Mus musculus ADP-ribose glycohydrolase OARD1 (Oard1)

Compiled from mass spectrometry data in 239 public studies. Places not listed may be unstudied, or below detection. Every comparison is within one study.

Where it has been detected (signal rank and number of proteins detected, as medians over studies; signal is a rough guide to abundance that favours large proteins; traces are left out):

rod photoreceptors	#360 of 1100 (1 study)
MIN6 cells	#1300 of 8300 (1 study)
activated splenocytes	#1200 of 5000 (1 study)
pancreatic cancer organoids	#1400 of 5100 (1 study)
neural retina	#1500 of 6200 (2 studies, 830 to 2200)
spermatocytes	#1700 of 7000 (1 study)
retina	#1400 of 4400 (13 studies, middle half 950 to 1600)
neural stem cells	#1700 of 6000 (2 studies, 1500 to 1900)
pancreatic epithelial cells	#1700 of 5400 (1 study)
cone photoreceptors	#770 of 1100 (1 study)
lung adenocarcinoma cells	#1800 of 5500 (1 study)
reticulocytes	#1200 of 2500 (1 study)
marginal zone B cells	#1800 of 4900 (1 study)
splenic marginal zone B cells	#1800 of 4900 (1 study)
MH22a cells	#2200 of 6300 (1 study)
embryo	#2000 of 5400 (2 studies, 1800 to 2200)
spleen B cells	#2100 of 5900 (2 studies, 2100 to 2200)
CD4+ T cells	#2400 of 7100 (7 studies, 1600 to 3600)
retinal progenitor cells	#2000 of 4700 (1 study)
neuroblastoma tumor	#2700 of 8200 (2 studies, 1600 to 3900)
intestine	#2000 of 4500 (1 study)
microglia	#2400 of 6300 (7 studies, 1200 to 3700)
CGR8 cells	#2300 of 6000 (1 study)
pluripotent stem cells	#2500 of 7000 (1 study)
spermatogonia	#2300 of 5900 (2 studies, 2300 to 2400)
B cells	#2500 of 6800 (2 studies, 1800 to 3300)
oocytes	#2200 of 4700 (2 studies, 2000 to 2400)
bone marrow-derived macrophages	#2800 of 8000 (2 studies, 1200 to 4400)
BMA3.1A7 cells	#2400 of 5500 (1 study)
round spermatids	#2500 of 6100 (2 studies, 2000 to 3000)
skeletal muscle	#2300 of 5300 (2 studies, 1300 to 3400)
blastocyst	#2300 of 5200 (2 studies, 2000 to 2700)
BV-2 cells	#2900 of 8100 (1 study)
spleen	#2900 of 7800 (8 studies, middle half 2100 to 3200)
T-cell blasts	#2200 of 4100 (1 study)
somites	#2900 of 7500 (1 study)
anterior presomitic mesoderm	#3000 of 7500 (1 study)
mIMCD3 cells	#2600 of 5400 (1 study)
colon	#3100 of 8200 (4 studies, 2200 to 4100)
testis	#3200 of 8400 (5 studies, 1800 to 4200)
embryonic stem cells	#2500 of 5000 (23 studies, middle half 2100 to 2900)
posterior presomitic mesoderm	#3000 of 7400 (1 study)
glomeruli	#3500 of 9700 (1 study)
activated B cells	#3100 of 7800 (2 studies, 3100 to 3200)
natural killer cells	#2400 of 4600 (1 study)
glomerulus	#2800 of 6200 (2 studies, 2800 to 2900)
head	#2800 of 5800 (1 study)
peripheral nerve	#2000 of 2900 (1 study)
blood progenitor cells	#3400 of 8300 (1 study)
brown adipose tissue	#2900 of 6100 (3 studies, 2700 to 4000)
E0771 cells	#2900 of 6000 (1 study)
gastruloids	#2600 of 5000 (1 study)
spleen T cells	#2200 of 3300 (1 study)
splenic red pulp macrophages	#3000 of 6400 (1 study)
lymph node T cells	#3100 of 7000 (1 study)
small intestine epithelium	#2600 of 4900 (1 study)
MII oocytes	#2700 of 5200 (2 studies, 2000 to 3500)
hematopoietic progenitor cells	#3100 of 6600 (1 study)
spinal cord macrophages	#3500 of 8400 (1 study)
cardiomyocytes	#2800 of 5500 (1 study)
bone marrow	#3400 of 7600 (2 studies, 3300 to 3400)
B16-F10 cells	#3300 of 7400 (1 study)
kidney	#3100 of 6300 (14 studies, middle half 2800 to 3300)
induced regulatory T cells	#2400 of 3800 (1 study)
visceral adipose tissue	#3700 of 8700 (1 study)
late 1-cell embryo	#2800 of 5200 (2 studies, 2000 to 3700)
heart	#2500 of 4100 (4 studies, 2200 to 3700)
subcutaneous adipose tissue	#3700 of 8700 (1 study)
spinal cord stem cell cultures	#3500 of 7700 (1 study)
inhibitory forebrain neurons	#2500 of 3800 (1 study)
T cells	#3300 of 6800 (2 studies, 3000 to 3600)
blood myeloid cells	#3200 of 6000 (1 study)
submandibular gland	#2500 of 3900 (1 study)
peritoneal mast cells	#2800 of 4700 (1 study)
naive CD4+ T cells	#2600 of 3800 (1 study)
thymus	#3700 of 7900 (2 studies, 3500 to 3800)
sublingual gland	#2600 of 3900 (1 study)
cytotoxic T cells	#3400 of 6800 (3 studies, 3300 to 3600)
neocortex	#3000 of 5100 (1 study)
CD8+ T cells	#3500 of 6800 (10 studies, middle half 2200 to 4100)
B16 cells	#3200 of 5600 (1 study)
peritoneal exudate cells	#2900 of 4700 (1 study)
brain endothelial cells	#3600 of 7200 (1 study)
cancer-associated fibroblasts	#3200 of 5500 (1 study)
bone marrow pro/pre-B cells	#2800 of 4200 (1 study)
Paneth cells	#2900 of 4600 (1 study)
Neuro-2a cells	#3700 of 7200 (2 studies, 3500 to 3900)
right atrium	#3300 of 5500 (2 studies, 2900 to 3600)
cultured microglia	#3700 of 7000 (1 study)
immortalized bone marrow-derived macrophages	#3500 of 6300 (1 study)
LLC cells	#3300 of 5500 (1 study)
Ba/F3 cells	#3400 of 5700 (1 study)
pancreatic islets	#4100 of 8500 (2 studies, 3800 to 4400)
hippocampus	#3700 of 6800 (1 study)
kidney glomerulus	#4200 of 8800 (1 study)
peritoneal macrophages	#3700 of 6800 (1 study)
embryonic cerebral cortex	#3500 of 6200 (2 studies, 3500 to 3600)
liver	#3500 of 5900 (31 studies, middle half 3000 to 3900)
small intestine	#3800 of 6900 (1 study)
Paneth cells (Mus musculus with Salmonella enterica)	#3100 of 4600 (1 study)
pancreas	#4000 of 7400 (2 studies)
soleus muscle	#3200 of 4800 (1 study)
Hoxb8 progenitor cells	#3200 of 4800 (1 study)
astrocytes	#3900 of 6800 (2 studies, 3500 to 4200)
embryonic fibroblasts	#4000 of 7300 (6 studies, 2400 to 5300)
bone marrow inflammatory monocytes	#3900 of 6700 (1 study)
thoracic aorta	#4300 of 7900 (1 study)
lung fibroblasts	#4100 of 7100 (1 study)
cerebellum	#3900 of 6300 (2 studies, 3200 to 4600)
embryo head	#4300 of 7400 (1 study)
cortical neurons	#3900 of 6200 (2 studies, 3000 to 4800)
ovary	#4200 of 6900 (2 studies, 3100 to 5200)
Th2 cells	#4300 of 7200 (1 study)
gonadal adipose tissue	#4100 of 6400 (1 study)
RAW264.7 cells	#4100 of 6200 (1 study)
forearm bone	#4200 of 6400 (1 study)
IMG microglial cells	#4800 of 8300 (1 study)
large intestine	#4500 of 7300 (1 study)
tenocytes	#4200 of 6200 (1 study)
NIH-3T3 cells	#4400 of 6800 (1 study)
lung	#4700 of 7400 (8 studies, middle half 3800 to 5000)
kidney tubules	#4400 of 6600 (1 study)
stomach	#4800 of 7700 (3 studies, 4400 to 5700)
forebrain	#4900 of 7600 (1 study)
cortex	#4600 of 6700 (1 study)
hippocampal neurons	#5000 of 8000 (1 study)
Hepa 1-6 cells	#5200 of 7800 (1 study)
hepatoma cells	#5600 of 8600 (1 study)
brain	#6900 of 9900 (1 study)

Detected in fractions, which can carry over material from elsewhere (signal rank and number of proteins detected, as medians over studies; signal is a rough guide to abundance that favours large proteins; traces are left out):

brain microvessels, microvascular fragments	#1300 of 9100 (1 study)
embryonic stem cells, chromatin	#1700 of 7900 (1 study)
embryonic stem cells, nucleus	#1500 of 5400 (2 studies, 1100 to 1900)

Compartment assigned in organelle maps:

cytoplasm (UniProt gives nucleus and nucleoplasm)	liver

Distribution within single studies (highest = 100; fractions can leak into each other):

microglia 100, BV-2 cells 21, cultured microglia 11
kidney 100, liver 88, brain 43

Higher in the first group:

CCDC134 knockout vs control sgRen — Hoxb8-immortalized myeloid progenitors from C57BL/6 mice differentiated into macrophages in culture — 1.9-fold (n=4)
ethanol vs untreated, in Bbs4 knockout cells — mouse kidney medullary (KM) cells — quantified only in Bbs4 KO EtOH (n=3)
450 mOsm/l medium vs 350 mOsm/l control, both at 37 °C — quiescent primary lung fibroblasts from mice, grown to confluence in culture — 1.4-fold (n=2)
IgE, IL-4 and IL-33 vs untreated — cultured primary mouse mast cells — 1.5-fold (n=4)

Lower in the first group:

LPS + IL-4 stimulation vs naive — primary B cells from mouse lymph nodes, activated in culture — 1.9-fold (n=3)
activated vs naive — primary B cells from mouse lymph nodes — 1.9-fold (n=3)
LPS and IL-4 (24 h) vs naive — CD19+ B cells sorted from lymph nodes of adult C57BL/6 mice — 1.8-fold (n=3)
anti-IgM (40 h) vs naive — B cells purified from lymph nodes of adult C57BL/6 mice — 2-fold (n=3)
anti-IgM + anti-CD40 (40 h) vs naive — B cells purified from lymph nodes of adult C57BL/6 mice — 2.2-fold (n=3)
anti-IgM + anti-CD40 + IL-4 (40 h) vs naive — B cells purified from lymph nodes of adult C57BL/6 mice — 1.7-fold (n=3)
CD3/CD28 activation for 48 h vs non-stimulated, empty vector — primary CD4+ T cells from mice transduced with an empty vector — 1.6-fold (n=4)
CYLD-deficient vs wild-type, day 3 of reprogramming — mouse embryonic fibroblasts and early iPSC colonies during reprogramming with Yamanaka factors — 1.7-fold (n=3)
CYLD-deficient vs wild-type, day 4 of reprogramming — mouse embryonic fibroblasts and early iPSC colonies during reprogramming with Yamanaka factors — 1.7-fold (n=3)
2iL to serum/LIF for 3 days vs 2iL — mouse E14Tg2a embryonic stem cells — 1.5-fold (n=3)
Ctu1 knockout vs control, both with 50 nM rapamycin — mouse EPP2 pancreatic cancer cells with doxycycline-induced Cas9 — 1.7-fold (n=5)
Elp3 knockout vs control, both with 50 nM rapamycin — mouse EPP2 pancreatic cancer cells with doxycycline-induced Cas9 — 1.8-fold (n=5)
50 nM rapamycin (40 h) vs DMSO in Ctu1 knockout cells — mouse EPP2 pancreatic cancer cells with doxycycline-induced Cas9 — 1.6-fold (n=5)
50 nM rapamycin (40 h) vs DMSO in Elp3 knockout cells — mouse EPP2 pancreatic cancer cells with doxycycline-induced Cas9 — 1.5-fold (n=5)
liver-specific Lonp1 knockout vs wild type — liver of mice — 1.9-fold (n=3)
32 °C vs 37 °C, both in 350 mOsm/l medium — quiescent primary lung fibroblasts from mice, grown to confluence in culture — 1.4-fold (n=2)
4F mini-oocytes (day 21) vs in vivo fully grown oocytes — oocyte-like cells (mini-oocytes) induced in culture from mouse embryonic stem cells vs fully grown oocytes collected from ovaries of mice — 6.1-fold (n=3)
8F mini-oocytes (day 21) vs in vivo fully grown oocytes — oocyte-like cells (mini-oocytes) induced in culture from mouse embryonic stem cells vs fully grown oocytes collected from ovaries of mice — 3.8-fold (n=3)
homozygous Gpatch11 exon 4 deletion mutant vs wild type — retina of Gpatch11 wild-type and mutant mice, total lysate (input) — 1.6-fold (n=4)
round spermatids vs late diplotene spermatocytes — sorted male germ cells from mouse testis — 1.5-fold (n=3)
cold (5 °C) vs thermoneutral (30 °C), 3 weeks — subcutaneous white adipose tissue of male C57BL/6J mice — 1.6-fold (n=5)

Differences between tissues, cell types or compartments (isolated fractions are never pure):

kidney vs brain — Mus musculus — 2.3-fold higher (n=2)
kidney vs liver, ZT4 — Mus musculus nuclear extract — 1.6-fold higher (n=3)
liver vs brain — Mus musculus — 2-fold higher (n=2)
lung vs liver, ZT7 — Mus musculus nuclear extract — 1.5-fold lower (n=3)
lung vs liver, ZT10 — Mus musculus nuclear extract — 1.9-fold lower (n=3)
nucleus vs cytosol — mouse neural stem cells — 1.8-fold lower (n=4)
outer nuclear layer vs photoreceptor segments, in control mice — Mus musculus — 3.4-fold higher (n=6)
exosomes vs parental cell lysate — Mus musculus T-cell blasts — 5-fold higher (n=3)